Chlamydomonas reinhardtii CHLRE_12g537581v5 MGS-like domain-containing protein

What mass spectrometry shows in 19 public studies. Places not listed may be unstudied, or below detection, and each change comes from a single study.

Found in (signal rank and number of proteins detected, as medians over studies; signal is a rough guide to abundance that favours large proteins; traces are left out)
* cultured cells: no. 490 of 2600 (18 studies, middle half 400 to 570)

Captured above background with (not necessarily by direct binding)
* uL5c-HA pull-down vs untagged control, both at 25 °C, in anti-HA pull-downs of plastid ribosomes (uL5c-HA) from Chlamydomonas reinhardtii CC-1690 cells vs anti-HA pull-downs from Chlamydomonas reinhardtii CC-1690 cells without HA-tagged protein: 11-fold (n=3)
* uL5c-HA pull-down vs untagged control, both after 15 min at 40 °C, in anti-HA pull-downs of plastid ribosomes (uL5c-HA) from Chlamydomonas reinhardtii CC-1690 cells vs anti-HA pull-downs from Chlamydomonas reinhardtii CC-1690 cells without HA-tagged protein: 13-fold (n=3)